# Saccharomyces cerevisiae Serine/threonine-protein kinase KIC1 (KIC1) [P38692]

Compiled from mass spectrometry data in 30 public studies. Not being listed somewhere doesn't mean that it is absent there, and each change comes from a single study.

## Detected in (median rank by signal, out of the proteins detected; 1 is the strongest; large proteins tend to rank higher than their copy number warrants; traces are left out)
cultured cells — rank 2100 of 3900 (22 studies, middle half 1500 to 2400)

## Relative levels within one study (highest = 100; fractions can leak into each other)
fractions of cultured cells: carbonate-washed membranes 100, crude membranes 88, ER membranes, Rtn1 immunoisolation 77, whole 56
fractions of cultured cells: 30 kDa filter retentate 100, 50 kDa filter retentate 37, 100 kDa filter retentate 22

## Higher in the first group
chromatin fraction of alpha-factor G1-arrested Saccharomyces cerevisiae cells | Zeocin vs untreated, in wild-type cells | 1.4-fold (n=3)
Saccharomyces cerevisiae anchor-away strain cells | 42 °C for 30 min vs 25 °C, Hsf1-depleted Msn2/4-deleted cells | 2.5-fold (n=3)
Saccharomyces cerevisiae anchor-away strain cells | Hsf1 depletion with Msn2/Msn4 deletion vs control strain, at 42 °C for 30 min | 1.9-fold (n=3)
whole-cell homogenate of Saccharomyces cerevisiae (strain SSY122) cells grown in SCD medium | 2 ug/ml tunicamycin (3 h) vs untreated | quantified only in tunicamycin (n=3)

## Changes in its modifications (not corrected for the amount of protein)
S512 phosphorylation (P38692): Saccharomyces cerevisiae wild-type cells grown in synthetic dextrose complete medium | nitrogen starvation vs exponential growth, wild type | 1.7-fold lower (n=6)
S636 phosphorylation (P38692): Saccharomyces cerevisiae cells grown in synthetic dextrose complete medium | rapamycin for 1 h vs untreated, in npr1 deletion cells | 1.6-fold lower (n=3)
S638 phosphorylation (P38692): Saccharomyces cerevisiae wild-type cells grown in synthetic dextrose complete medium | nitrogen starvation vs exponential growth, wild type | 1.9-fold lower (n=6)
S724 phosphorylation (P38692): Saccharomyces cerevisiae cells grown in synthetic dextrose complete medium | rim15 deletion vs wild type, both treated with rapamycin for 1 h | 3.5-fold higher (n=3)
S724 phosphorylation (P38692): Saccharomyces cerevisiae wild-type cells grown in synthetic dextrose complete medium | nitrogen starvation vs exponential growth, wild type | 1.6-fold higher (n=6)
S724 phosphorylation (P38692): Saccharomyces cerevisiae BY4741 cells | starvation vs exponential growth | 2.8-fold lower (n=2)
S735 phosphorylation (P38692): Saccharomyces cerevisiae cells grown in SD medium | heat shock vs exponential growth, both untreated | 3.7-fold higher (n=3)
S735 phosphorylation (P38692): Saccharomyces cerevisiae BY4741 cells | starvation vs exponential growth | 30-fold lower (n=2)
T1073 phosphorylation (P38692): Saccharomyces cerevisiae cells grown in SD medium | 8 days of starvation vs exponential growth, both untreated | 4.4-fold higher (n=3)
T1073 phosphorylation (P38692): Saccharomyces cerevisiae cells grown in SD medium | heat shock vs exponential growth, both untreated | 2.8-fold higher (n=3)
T1073 phosphorylation (P38692): Saccharomyces cerevisiae BY4741 cells | starvation vs exponential growth | 1.5-fold higher (n=2)
T620 phosphorylation (P38692): W303 Saccharomyces cerevisiae cells synchronized in G1 with alpha factor and released | nocodazole mitotic arrest (90 min) vs early S-phase (30 min) after release from G1 | 1.5-fold higher (n=3)
T620 phosphorylation (P38692): Saccharomyces cerevisiae wild-type cells grown in synthetic dextrose complete medium | nitrogen starvation vs exponential growth, wild type | 2.2-fold lower (n=6)
T625 phosphorylation (P38692): Saccharomyces cerevisiae wild-type cells grown in synthetic dextrose complete medium | nitrogen starvation vs exponential growth, wild type | 2-fold lower (n=6)
T645 phosphorylation (P38692): Saccharomyces cerevisiae cells grown in synthetic dextrose complete medium | rapamycin for 1 h vs untreated, in npr1 deletion cells | 1.6-fold lower (n=3)
T645 phosphorylation (P38692): Saccharomyces cerevisiae wild-type cells grown in synthetic dextrose complete medium | nitrogen starvation vs exponential growth, wild type | 2.2-fold lower (n=6)